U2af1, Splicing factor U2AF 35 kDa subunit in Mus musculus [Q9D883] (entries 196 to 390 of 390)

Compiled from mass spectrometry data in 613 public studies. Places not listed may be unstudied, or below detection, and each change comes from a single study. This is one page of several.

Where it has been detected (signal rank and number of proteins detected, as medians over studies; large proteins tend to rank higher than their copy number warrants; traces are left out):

- large intestine [no. 2100 of 7300 (1 study)]
- bone marrow-derived dendritic cells (Mus musculus with Murine coronavirus) [no. 1200 of 2600 (1 study)]
- liver [no. 1800 of 5200 (66 studies, middle half 1400 to 2200)]
- lung adenocarcinoma cells [no. 1800 of 5500 (1 study)]
- neuroblastoma tumor [no. 2200 of 8200 (2 studies, 620 to 3900)]
- nucleus accumbens [no. 1800 of 5400 (1 study)]
- preosteoclasts [no. 1900 of 5600 (1 study)]
- brain [no. 1900 of 5700 (32 studies, middle half 1500 to 3300)]
- hypothalamus [no. 2000 of 6300 (5 studies, 1500 to 2200)]
- alveolar type 2 cells [no. 1600 of 3700 (1 study)]
- natural killer cells [no. 1800 of 4600 (1 study)]
- 3T3-L1 adipocytes [no. 1400 of 3000 (1 study)]
- lung [no. 2100 of 6500 (12 studies, middle half 1400 to 2700)]
- sciatic nerve [no. 1900 of 5500 (6 studies, 1100 to 2300)]
- lung tumor-derived cells [no. 1100 of 1800 (1 study)]
- cortex [no. 1700 of 4200 (1 study)]
- kidney tubules [no. 2100 of 6100 (2 studies, 1700 to 2500)]
- right atrium [no. 2000 of 5500 (2 studies, 1100 to 2900)]
- superior mesenteric artery [no. 1300 of 2400 (1 study)]
- bone marrow-derived macrophages (Mus musculus with Mycobacterium avium) [no. 1300 of 2100 (1 study)]
- epididymal white adipose tissue [no. 2200 of 6200 (3 studies, 1800 to 2200)]
- left atrium [no. 2000 of 5300 (2 studies, 1200 to 2800)]
- colon epithelial cells [no. 2100 of 5800 (4 studies, 950 to 2500)]
- subcutaneous adipose tissue [no. 2200 of 6200 (2 studies, 1600 to 2800)]
- EpH4 cells [no. 1200 of 1800 (1 study)]
- ileum [no. 2200 of 6100 (1 study)]
- skin fibroblasts [no. 2100 of 5400 (1 study)]
- distal colon [no. 2200 of 6000 (1 study)]
- embryo head [no. 2500 of 7400 (1 study)]
- cardiac endothelial cells [no. 1300 of 2100 (1 study)]
- hippocampus [no. 2100 of 5000 (22 studies, middle half 1700 to 2700)]
- liver sinusoidal endothelial cells [no. 2400 of 6500 (1 study)]
- colon epithelium (Mus musculus with Citrobacter rodentium) [no. 2300 of 6300 (1 study)]
- lung neutrophils [no. 1900 of 4000 (2 studies, 1700 to 2000)]
- proximal colon [no. 2300 of 5900 (1 study)]
- adipose tissue [no. 2400 of 6500 (1 study)]
- heart left ventricle [no. 1900 of 4000 (2 studies, 1200 to 2600)]
- ML-1 cells [no. 2500 of 7000 (1 study)]
- KP-1 cells [no. 1800 of 3600 (1 study)]
- sublingual gland [no. 1900 of 3900 (1 study)]
- kidney [no. 2300 of 5800 (18 studies, middle half 1700 to 2900)]
- MII oocytes [no. 2300 of 5200 (2 studies, 1100 to 3400)]
- small intestine [no. 2400 of 6000 (2 studies, 1700 to 3200)]
- cortico-hippocampal neurons [no. 1900 of 3800 (1 study)]
- right ventricle [no. 2200 of 4900 (3 studies, 1300 to 2900)]
- brown adipose tissue [no. 2200 of 4700 (7 studies, 1300 to 3600)]
- skin [no. 1700 of 2700 (3 studies, 1100 to 1700)]
- brainstem [no. 2300 of 5000 (2 studies, 1400 to 3200)]
- striatum [no. 2600 of 6100 (6 studies, 1700 to 4900)]
- left ventricle [no. 2300 of 4900 (4 studies, 1300 to 2500)]
- thalamus [no. 3100 of 8800 (1 study)]
- glomeruli [no. 3300 of 9700 (1 study)]
- B16-F10 cells [no. 2900 of 7400 (1 study)]
- synovial fluid cells [no. 1900 of 3100 (1 study)]
- muscle [no. 2000 of 3500 (2 studies, 1600 to 2400)]
- GT1-7 cells [no. 2100 of 3700 (1 study)]
- heart [no. 2300 of 4600 (13 studies, middle half 1800 to 3000)]
- Purkinje cells [no. 1800 of 2600 (1 study)]
- spinal cord [no. 2100 of 3500 (3 studies, 1100 to 2100)]
- alveolar macrophages [no. 2200 of 4000 (1 study)]
- lens [no. 2000 of 3100 (2 studies, 1900 to 2100)]
- gonadal adipose tissue [no. 2900 of 6400 (1 study)]
- hippocampal graft (Homo sapiens with Mus musculus) [no. 3200 of 7600 (1 study)]
- forebrain [no. 3300 of 7600 (1 study)]
- subcutaneous white adipose tissue [no. 2900 of 6100 (3 studies, 1100 to 3000)]
- diaphragm [no. 3000 of 6100 (1 study)]
- late 2-cell embryo [no. 2800 of 5200 (2 studies, 2700 to 2800)]
- KPK cells [no. 2300 of 3700 (1 study)]
- full-grown oocytes [no. 2200 of 3400 (1 study)]
- cardiomyocytes [no. 2900 of 5800 (2 studies, 2300 to 3600)]
- submandibular gland [no. 2400 of 3900 (1 study)]
- soleus muscle [no. 2900 of 4900 (4 studies, 1700 to 3300)]
- prefrontal cortex [no. 3400 of 6200 (3 studies, 3200 to 3700)]
- cultured hippocampal neurons [no. 3100 of 4400 (1 study)]
- MH22a cells [no. 4300 of 6300 (1 study)]

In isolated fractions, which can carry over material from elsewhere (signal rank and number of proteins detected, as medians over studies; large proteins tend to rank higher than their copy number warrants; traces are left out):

- early differentiated embryonic stem cells, chromatin [no. 98 of 4200 (1 study)]
- embryonic stem cells, chromatin [no. 100 of 3500 (5 studies, 56 to 620)]
- brain endothelial cells, extracellular vesicles [no. 130 of 4900 (1 study)]
- embryonic stem cells, nuclear extract [no. 150 of 3200 (2 studies, 110 to 180)]
- retina, membranes [no. 190 of 4200 (1 study)]
- epiblast stem cells, chromatin [no. 180 of 4000 (1 study)]
- liver, pericentric heterochromatin [no. 140 of 2100 (1 study)]
- C2C12 cells, nucleus [no. 230 of 5800 (1 study)]
- pachytene/diplotene/diakinesis spermatocytes, chromatin [no. 140 of 2000 (1 study)]
- pluripotent stem cells, chromatin [no. 250 of 5600 (1 study)]
- liver, nucleus [no. 190 of 2800 (1 study)]
- leptotene/zygotene spermatocytes, chromatin [no. 160 of 1700 (1 study)]
- embryonic stem cells, nucleus [no. 260 of 4200 (3 studies, 210 to 300)]
- brain, nucleus [no. 230 of 3100 (1 study)]
- Engelbreth-Holm-Swarm sarcoma, extracellular matrix [no. 180 of 1600 (1 study)]
- hepatic stellate cells, membranes [no. 280 of 3900 (1 study)]
- embryonic fibroblasts, chromatin gradient fraction 5 [no. 120 of 570 (1 study)]
- mesothelial cells, membranes [no. 470 of 6000 (1 study)]
- iKras PDAC cells, RNA-bound proteins (OOPS interface) [no. 280 of 2200 (1 study)]
- liver, nuclear extract [no. 510 of 6500 (1 study)]
- brain, pericentric heterochromatin [no. 350 of 2800 (1 study)]
- kidney, nuclear extract [no. 610 of 7200 (1 study)]
- C2C12 cells, cytoplasm [no. 600 of 6900 (1 study)]
- bone marrow, cytoplasm [no. 630 of 7300 (1 study)]
- B16-F10 cells, protein aggregates [no. 290 of 1400 (1 study)]
- embryonic stem cells, mitotic chromosomes [no. 450 of 3100 (1 study)]
- bone marrow, membranes [no. 780 of 8500 (1 study)]
- stem cells, chromatin [no. 580 of 4600 (1 study)]
- MIN6 cells, extracellular vesicles [no. 280 of 1100 (1 study)]
- hepatic stellate cells, cytosol [no. 520 of 3100 (1 study)]
- iKras PDAC cells, OOPS organic phase [no. 530 of 2600 (1 study)]
- retina outer nuclear layer, outer nuclear layer [no. 590 of 3200 (1 study)]
- small intestinal epithelial cells, membranes [no. 860 of 6400 (1 study)]
- embryonic fibroblasts, chromatin gradient fraction 4 [no. 470 of 1900 (1 study)]
- embryonic fibroblasts, chromatin gradient fraction 2 [no. 500 of 1900 (1 study)]
- bone marrow neutrophils, neutrophil extracellular traps [no. 840 of 4600 (1 study)]
- J774 macrophages, light membranes [no. 690 of 3100 (1 study)]
- brain microvessels, microvascular fragments [no. 1200 of 9100 (1 study)]
- GT1-7 cells, mitochondria [no. 800 of 3400 (1 study)]
- forebrain excitatory neurons, nucleus [no. 640 of 2100 (1 study)]
- lung, nuclear extract [no. 1200 of 7400 (1 study)]
- embryonic stem cells, cytosol [no. 820 of 3300 (1 study)]
- mesothelial cells, cytosol [no. 760 of 2600 (1 study)]
- bone marrow neutrophils, neutrophil extracellular traps (Mus musculus with SFTS virus) [no. 1000 of 4200 (1 study)]
- cancer-associated fibroblasts, culture medium [no. 930 of 3400 (1 study)]
- brown adipocytes, mitochondria [no. 910 of 3200 (1 study)]
- small intestinal epithelial cells, cytosol [no. 1200 of 4900 (1 study)]
- liver, post-nuclear supernatant [no. 1100 of 3800 (1 study)]
- cerebral cortex, cytosol [no. 1900 of 8200 (1 study)]
- hippocampus, cytosol [no. 1900 of 7800 (1 study)]

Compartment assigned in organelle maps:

- nucleus, non-chromatin [E14TG2a cells]
- nucleus [liver]

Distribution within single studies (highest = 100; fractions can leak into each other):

- thymus 100, spleen 92, lung 18
- blastocyst 100, 8-cell embryo 52, morula 49, late 2-cell embryo 39, down to MII oocytes 26
- liver pericentric heterochromatin 100, liver nucleus 91, brain nucleus 74, brain pericentric heterochromatin 37
- microglia 100, BV-2 cells 24, cultured microglia 15
- spleen 100, bone marrow 68, large intestine 66, liver 59, down to skeletal muscle 24
- paw skin 100, dorsal root ganglion 73, dorsal spinal cord 46, sciatic nerve 23
- fractions of neural stem cells: nucleus 100, whole 42, cytosol 35
- cerebellum 100, olfactory bulb 79, frontal cortex 78, hippocampus 69, down to striatum 44
- fractions of 4T1 cells: small extracellular vesicles 100, large extracellular vesicles 90, 2800 g pellet 43, motile vesicles 42, down to blebbisomes 33

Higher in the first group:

- 8-cell embryo vs 4-cell embryo — mouse oocytes and preimplantation embryos — 1.5× (n=3)
- trametinib plus nintedanib (3 days) vs untreated — secreted proteins in concentrated culture supernatant of mouse 9091 pancreatic cancer cells — 2.7× (n=3)
- trametinib plus nintedanib (7 days) vs untreated — secreted proteins in concentrated culture supernatant of mouse 9091 pancreatic cancer cells — 4× (n=3)
- blastocyst vs full-grown oocyte — blastocysts from C57BL/6J female x PWK/PhJ male mice, cultured in vitro from 8-cell embryos vs full-grown oocytes of C57BL/6J female mice — 12× (n=2)
- RDEB vs wild type, 10 weeks old — forepaws of mice — 4.4× (n=3)
- 4T1 tumor-bearing sham-irradiated vs non-tumor-bearing control — lungs of adult female Balb/c mice — 3.2× (n=4)
- IL-4 and IL-33 vs untreated — cultured primary mouse mast cells — 1.5× (n=4)
- spared nerve injury vs sham surgery, 14 days after — sciatic nerve of 4-week-old male mice — 1.7× (n=6)

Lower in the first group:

- LPS + IL-4 stimulation vs naive — primary B cells from mouse lymph nodes, activated in culture — 1.8× (n=3)
- activated vs naive — primary B cells from mouse lymph nodes — 1.8× (n=3)
- 4 weeks vs 1 week of age — brain of C57BL/6J mice — 1.7× (n=9)
- SCF (1 h) vs vehicle — ex vivo lumbar dorsal root ganglia of adult male C57BL/6 mice — 1.3× (n=5)
- day 4 neutrophils vs day 0 progenitors, control cells — neutrophils differentiated from mouse Hoxb8 cells for 4 days vs mouse Hoxb8 cell-derived progenitors, before differentiation — 1.8× (n=3)
- differentiated (Wnt inhibition, IWP-2) vs crypt-like (Wnt stimulation, CHIR99021) — mini-gut organoids grown in Matrigel from mouse Lgr5+ intestinal stem cells — 1.5× (n=3)
- 4 weeks vs 1 week of age — kidney of C57BL/6J mice — 1.9× (n=10)
- postnatal day 5 vs day 2 — oocytes isolated from mouse ovaries — 1.6× (n=6)
- postnatal day 15 vs day 10 — oocytes isolated from mouse ovaries — 1.9× (n=6)
- old vs young — back skin of mice — 1.4× (n=4)

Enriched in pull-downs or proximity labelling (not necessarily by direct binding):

- anti-EZH2 pull-down vs IgG control — immunoprecipitates from the cytoplasmic fraction of mouse B16 melanoma cells — quantified only in EZH2 IP (n=3)
- poly-dG pull-down vs poly-dA pull-down — biotin-poly-dG (15-mer) pull-downs from brain lysate of 16-week-old C57BL/6J mice vs biotin-poly-dA (15-mer) pull-downs from brain lysate of 16-week-old C57BL/6J mice — 6.5× (n=2)
- anti-RBM5 rabbit antibody pull-down vs no-antibody control, wild type — brain tissue of wild-type and R6/2 Huntington's disease model mice, co-immunoprecipitation — 2.3× (n=4)
- UV cross-linked vs non-cross-linked, wild type — RNA-bound peptides from brain cells of 12-week-old wild-type and R6/2 Huntington's disease model mice — quantified only in WT UV (n=5)
- UV cross-linked vs non-cross-linked, R6/2 model — RNA-bound peptides from brain cells of 12-week-old wild-type and R6/2 Huntington's disease model mice — 31× (n=5)
- light irradiation (50 mA) vs 0 mA — biotin-labeled proteins enriched from mouse cerebellum after in vivo photo-proximity labeling with GRID2 nanobody Nb381-DBF and labeling reagent 2 — 2.1× (n=2)
- Myc-BirA*-TRIM9 deltaRING pull-down vs Myc-BirA* alone — streptavidin pull-downs of biotinylated proteins from cultured mouse embryonic cortical neurons — 2.5× (n=2)
- Myc-BirA*-TRIM67 deltaRING pull-down vs Myc-BirA* alone — streptavidin pull-downs of biotinylated proteins from cultured mouse embryonic cortical neurons — 5.5× (n=2)
- MECP2 BioID pull-down vs luciferase BioID control — BioID streptavidin pull-downs from cultured mouse cortical neurons — 3.3× (n=3)
- anti-GR pull-down vs IgG pull-down, in wild-type cells — anti-GR ChIP pull-downs from mouse embryonic fibroblasts — 3.6× (n=3)
- TRF2 ChIP vs IgG ChIP — ChIP pull-downs of crosslinked chromatin from mouse R1E embryonic stem cells — 2× (n=4)
- EU-labelled vs no-EU control, 0 h of NANOG degradation — EU-RNA click-chemistry pull-downs from mouse embryonic stem cells — 5.6× (n=3)
- EU-labelled vs no-EU control, 6 h of NANOG degradation — EU-RNA click-chemistry pull-downs from mouse embryonic stem cells — 3.5× (n=3)
- TRF2 ChIP vs IgG ChIP — ChIP pull-downs of crosslinked chromatin from mouse liver — 9.3× (n=4)
- UV-crosslinked vs non-crosslinked oligo-dT pull-down, normoxia — oligo-dT pull-downs of mRNA-bound proteins from mouse mIMCD-3 cells — 2.2× (n=4)
- 5'tRF-Glu(CTC) mimic pull-down vs scrambled RNA pull-down — RNA pull-downs from mouse MIN6 insulinoma cells — 4.6× (n=4)
- let-7c pull-down vs negative control RNA pull-down — RNA pull-downs from mouse Neuro-2a cells — quantified only in let-7c (n=3)
- RNA:ISD hybrid vs single-stranded ISD DNA — nucleic acid affinity pull-downs from lysates of mouse RAW 264.7 macrophages — 2.4× (n=4)
- 5' triphosphate ssRNA vs 5' hydroxyl ssRNA — nucleic acid affinity pull-downs from lysates of mouse RAW 264.7 macrophages — 3× (n=4)

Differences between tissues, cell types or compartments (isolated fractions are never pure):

- MoVes vs small EVs — extracellular vesicles from mouse 4T1 breast cancer cells — 2.1× lower (n=3)
- MoVes vs large EVs — extracellular vesicles from mouse 4T1 breast cancer cells — 2.4× lower (n=3)
- brain capillary fraction vs whole brain lysate — Mus musculus — 1.7× higher (n=4)
- isolated brain endothelial cells vs full brain tissue — Mus musculus — 1.9× higher (n=4)
- GFP-positive interneurons vs GFP-negative cells, both sham — Mus musculus — 1.8× higher (n=6)
- villi vs crypts, both pair-fed — Mus musculus — 1.5× lower (n=7)
- lung vs liver, ZT7 — Mus musculus nuclear extract — 3.5× lower (n=3)
- nucleus vs whole cell input — mouse neural stem cells — 2.3× higher (n=4)
- nucleus vs cytosol — mouse neural stem cells — 2.7× higher (n=4)
- outer nuclear layer vs photoreceptor segments, in control mice — Mus musculus — 8.7× higher (n=6)
- TIS vs parental cell lysate — Mus musculus T-cell blasts — 8.8× lower (n=3)
- exosomes vs parental cell lysate — Mus musculus T-cell blasts — 2× lower (n=3)
- exosomes vs parental cell lysate — Mus musculus T-cell blasts — 1.6× lower (n=3)

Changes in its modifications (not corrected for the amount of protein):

- S61 phosphorylation (Q9D883): insulin stimulation vs no insulin, both untreated — 3T3-L1 adipocytes differentiated in culture from fibroblasts — 1.6× higher (n=4)
- S61 phosphorylation (Q9D883): JAK2 V617F vs wild-type JAK2, both untreated — mouse Ba/F3 pro-B cells expressing JAK2 — 2.1× higher (n=4)
- S61 phosphorylation (Q9D883): 30 min of epiblast-like cell induction vs untreated — mouse embryonic stem cells (E14TG2a) differentiated towards epiblast-like cells — 5.1× higher (n=4)
- S61 phosphorylation (Q9D883): 72 h of epiblast-like cell induction vs untreated — mouse embryonic stem cells (E14TG2a) differentiated towards epiblast-like cells — 2× higher (n=4)
- S61 phosphorylation (UID55304): 1 Gy X-rays vs unirradiated, 5 min after irradiation — mouse IB10 embryonic stem cells — 5.3× higher (n=6)
- S61 phosphorylation (Q9D883): pilocarpine-induced status epilepticus vs mock treatment, both 4 h after, diazepam given to both — hippocampus of adult male C57BL/6N mice — 1.6× higher (n=4)
- S61 phosphorylation (Q9D883): 32 °C vs 37 °C, both in 350 mOsm/l medium — quiescent primary lung fibroblasts from mice, grown to confluence in culture — 1.8× lower (n=2)
- S61 phosphorylation (Q9D883): Erk1 R84H vs wild-type Erk1, both 1 day after plating — mouse NIH3T3 cell clones stably expressing human Erk1 — 14× higher (n=3)
- S61 phosphorylation (Q9D883): BVD-523 vs no inhibitor, Erk1 R84S, day 3 — mouse NIH3T3 cell clones stably expressing human Erk1 — 3.9× lower (n=3)